Trypanosoma brucei 2-oxoglutarate dehydrogenase E1 component, putative (Tb927.11.1450)

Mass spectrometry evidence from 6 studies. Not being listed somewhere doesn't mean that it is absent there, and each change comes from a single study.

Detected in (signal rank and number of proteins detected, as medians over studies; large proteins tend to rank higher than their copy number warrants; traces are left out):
  cultured cells — rank 220 of 3700 (4 studies, 31 to 1000)
  bloodstream form — rank 440 of 3900 (1 study)

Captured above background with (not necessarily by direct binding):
  TbVPS23 pull-down vs untagged control pull-down [anti-GFP pull-downs from cryomilled Trypanosoma brucei cells]: 5.1x (n=2)